**Proteins secreted into serum-free conditioned medium by MRC5 human lung fibroblasts (1 to 208 of 624)**

MRC5 is a catalogue fibroblast line derived from fetal lung tissue. Here it serves as the normal fibroblast comparison for cancer-associated fibroblasts, in a study of how fibroblast-secreted factors alter the response of lung cancer cells to targeted drugs. The cells were grown in serum-containing medium, rinsed to remove serum proteins, and then kept for 48 hours in serum-free medium. That medium was collected, clarified by centrifugation and filtration, and digested for mass spectrometry.

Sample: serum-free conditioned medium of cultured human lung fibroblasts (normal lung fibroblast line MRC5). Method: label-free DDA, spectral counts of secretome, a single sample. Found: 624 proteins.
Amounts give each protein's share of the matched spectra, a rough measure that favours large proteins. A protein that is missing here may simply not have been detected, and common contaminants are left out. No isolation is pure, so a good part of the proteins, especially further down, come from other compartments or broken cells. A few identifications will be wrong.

1. COL1A2 [P08123]  4.4%
2. FN1 [P02751]  4.3%
3. COL6A3 [P12111]  3.9%
4. COL1A1 [P02452]  3.7%
5. COL12A1 [Q99715]  2.5%
6. HSPG2 [P98160]  1.4%
7. FBN1 [P35555]  1.2%
8. FLNA [P21333]  1.1%
9. MMP2 [P08253]  1%
10. PXDN [Q92626]  1%
11. VIM [P08670]  1%
12. QSOX1 [O00391]  0.97%
13. THBS1 [P07996]  0.91%
14. LAMB1 [P07942]  0.82%
15. COL3A1 [P02461]  0.82%
16. FSTL1 [Q12841]  0.8%
17. DCN [P07585]  0.8%
18. SPARC [P09486]  0.79%
19. MYH9 [P35579]  0.79%
20. LAMC1 [P11047]  0.77%
21. AGRN [O00468]  0.76%
22. LAMA4 [Q16363]  0.75%
23. FBN2 [P35556]  0.74%
24. COL6A1 [P12109]  0.72%
25. COL5A2 [P05997]  0.72%
26. NID2 [Q14112]  0.71%
27. COL6A2 [P12110]  0.7%
28. ACTN1 [P12814]  0.69%
29. TGFBI [Q15582]  0.62%
30. COL4A2 [P08572]  0.6%
31. IGFBP7 [Q16270]  0.59%
32. PCOLCE [Q15113]  0.55%
33. ECM1 [Q16610]  0.55%
34. LUM [P51884]  0.53%
35. C1S [P09871]  0.49%
36. TIMP2 [P16035]  0.48%
37. GAS6 [Q14393]  0.48%
38. MSN [P26038]  0.47%
39. ACTB/ACTG1 [P60709]  0.46%
40. AHNAK [Q09666]  0.45%
41. C1R [P00736]  0.44%
42. PKM [P14618]  0.44%
43. SERPINE1 [P05121]  0.44%
44. NUCB1 [Q02818]  0.43%
45. EFEMP1 [Q12805]  0.43%
46. SVEP1 [Q4LDE5]  0.42%
47. ENO1 [P06733]  0.42%
48. LRP1 [Q07954]  0.41%
49. NID1 [P14543]  0.4%
50. SERPINH1 [P50454]  0.39%
51. DKK3 [Q9UBP4]  0.39%
52. ANXA5 [P08758]  0.39%
53. IGFBP5 [P24593]  0.36%
54. VCP [P55072]  0.36%
55. VCL [P18206]  0.36%
56. TLN1 [Q9Y490]  0.35%
57. GAPDH [P04406]  0.35%
58. COL7A1 [Q02388]  0.34%
59. ANXA2 [P07355]  0.34%
60. COL5A1 [P20908]  0.34%
61. GPC1 [P35052]  0.33%
62. LTBP1 [Q14766]  0.33%
63. APP [P05067]  0.33%
64. LGALS3BP [Q08380]  0.33%
65. LAMA5 [O15230]  0.31%
66. ACTN4 [O43707]  0.3%
67. LOXL2 [Q9Y4K0]  0.3%
68. PLEC [Q15149]  0.3%
69. TIMP1 [P01033]  0.3%
70. PSAP [P07602]  0.3%
71. LDHA [P00338]  0.3%
72. FBLN1 [P23142]  0.29%
73. YWHAZ [P63104]  0.28%
74. CALR [P27797]  0.28%
75. CALU [O43852]  0.28%
76. PTX3 [P26022]  0.27%
77. EEF2 [P13639]  0.27%
78. LGALS1 [P09382]  0.27%
79. CLU [P10909]  0.26%
80. TPM4 [P67936]  0.26%
81. TAGLN2 [P37802]  0.26%
82. PDIA3 [P30101]  0.26%
83. ALDOA [P04075]  0.26%
84. BGN [P21810]  0.26%
85. HSPA5 [P11021]  0.25%
86. FST [P19883]  0.25%
87. P4HB [P07237]  0.24%
88. TUBB4B [P68371]  0.24%
89. MFGE8 [Q08431]  0.24%
90. POSTN [Q15063]  0.24%
91. CTSB [P07858]  0.24%
92. COL4A1 [P02462]  0.24%
93. FLNB [O75369]  0.24%
94. PLOD1 [Q02809]  0.24%
95. LTBP2 [Q14767]  0.24%
96. LMNA [P02545]  0.24%
97. TKT [P29401]  0.23%
98. HSP90AB1 [P08238]  0.23%
99. GSN [P06396]  0.23%
100. TAGLN [Q01995]  0.23%
101. TPI1 [P60174]  0.23%
102. CLTC [Q00610]  0.22%
103. LTBP4 [Q8N2S1]  0.22%
104. FAT1 [Q14517]  0.21%
105. RELN [P78509]  0.21%
106. CST3 [P01034]  0.21%
107. SERPINF1 [P36955]  0.21%
108. CALM1/CALM2/CALM3 [P0DP23]  0.21%
109. VCAN [P13611]  0.21%
110. CSPG4 [Q6UVK1]  0.21%
111. NEO1 [Q92859]  0.21%
112. HSPD1 [P10809]  0.2%
113. CFL1 [P23528]  0.2%
114. HSPA8 [P11142]  0.2%
115. TNC [P24821]  0.2%
116. TUBA1B [P68363]  0.19%
117. PPIA [P62937]  0.19%
118. CD109 [Q6YHK3]  0.19%
119. OLFML3 [Q9NRN5]  0.19%
120. CLSTN1 [O94985]  0.19%
121. MASP1 [P48740]  0.19%
122. STC2 [O76061]  0.19%
123. GDI2 [P50395]  0.19%
124. CALD1 [Q05682]  0.19%
125. MVP [Q14764]  0.19%
126. TXNRD1 [Q16881]  0.19%
127. SPON2 [Q9BUD6]  0.18%
128. HSP90AA1 [P07900]  0.18%
129. ANXA1 [P04083]  0.18%
130. EFEMP2 [O95967]  0.18%
131. CFH [P08603]  0.17%
132. IGFBP4 [P22692]  0.17%
133. HSP90B1 [P14625]  0.17%
134. CORO1C [Q9ULV4]  0.16%
135. COL18A1 [P39060]  0.15%
136. NPTX1 [Q15818]  0.15%
137. NES [P48681]  0.15%
138. PLOD3 [O60568]  0.15%
139. LAMB2 [P55268]  0.15%
140. WDR1 [O75083]  0.15%
141. PAPPA [Q13219]  0.15%
142. MMP1 [P03956]  0.15%
143. YWHAE [P62258]  0.15%
144. LDHB [P07195]  0.15%
145. ALCAM [Q13740]  0.15%
146. YWHAG [P61981]  0.15%
147. CLIC4 [Q9Y696]  0.15%
148. FBLN5 [Q9UBX5]  0.14%
149. RNH1 [P13489]  0.14%
150. H4C1 [P62805]  0.14%
151. B2M [P61769]  0.14%
152. LAMA2 [P24043]  0.14%
153. PRDX1 [Q06830]  0.14%
154. EMILIN1 [Q9Y6C2]  0.14%
155. NCL [P19338]  0.13%
156. SDF4 [Q9BRK5]  0.13%
157. PFN1 [P07737]  0.13%
158. CTSC [P53634]  0.13%
159. FKBP10 [Q96AY3]  0.13%
160. HGF [P14210]  0.13%
161. CTSD [P07339]  0.13%
162. SEMA7A [O75326]  0.12%
163. GSTP1 [P09211]  0.12%
164. VASN [Q6EMK4]  0.12%
165. IGFBP3 [P17936]  0.12%
166. UBA1 [P22314]  0.12%
167. CRIM1 [Q9NZV1]  0.12%
168. LAMA1 [P25391]  0.12%
169. S100A11 [P31949]  0.12%
170. GALNT5 [Q7Z7M9]  0.12%
171. CLEC11A [Q9Y240]  0.12%
172. SSC5D [A1L4H1]  0.12%
173. MYL6 [P60660]  0.12%
174. IQGAP1 [P46940]  0.12%
175. PDLIM1 [O00151]  0.12%
176. ACLY [P53396]  0.12%
177. AEBP1 [Q8IUX7]  0.12%
178. GPI [P06744]  0.12%
179. PLTP [P55058]  0.12%
180. MFAP4 [P55083]  0.12%
181. COTL1 [Q14019]  0.12%
182. PGK1 [P00558]  0.12%
183. MDH2 [P40926]  0.12%
184. FSCN1 [Q16658]  0.11%
185. CTHRC1 [Q96CG8]  0.11%
186. EEF1A1/EEF1A1P5 [P68104]  0.11%
187. CCN2 [P29279]  0.11%
188. GALNT2 [Q10471]  0.11%
189. G6PD [P11413]  0.1%
190. YWHAQ [P27348]  0.1%
191. STMN1 [P16949]  0.1%
192. CD248 [Q9HCU0]  0.1%
193. PAMR1 [Q6UXH9]  0.1%
194. PLS3 [P13797]  0.1%
195. ADM [P35318]  0.1%
196. PTK7 [Q13308]  0.1%
197. EDIL3 [O43854]  0.1%
198. OS9 [Q13438]  0.1%
199. CD44 [P16070]  0.097%
200. TWSG1 [Q9GZX9]  0.097%
201. RPS27A [P62979]  0.097%
202. HSPB1 [P04792]  0.097%
203. EIF5A [P63241]  0.097%
204. NUCB2 [P80303]  0.097%
205. MT2A [P02795]  0.097%
206. CCDC80 [Q76M96]  0.097%
207. CPA4 [Q9UI42]  0.097%
208. EZR [P15311]  0.097%

Extracellular matrix proteins lead the list: type I, VI and XII collagens, fibronectin and fibrillins, together with basement-membrane components such as perlecan, laminins and nidogens, and the matrix protease MMP2. Cytoskeletal and glycolytic proteins also appear, including filamin A, vimentin, myosin-9, actin, pyruvate kinase and enolase. These most likely come from cell debris or vesicles rather than classical secretion. IGF-binding protein 7 is among the secreted factors detected. Values are each protein's share of the total iBAQ intensity in a run, not absolute amounts. The replicates are repeat cultures of one cell line from a single donor.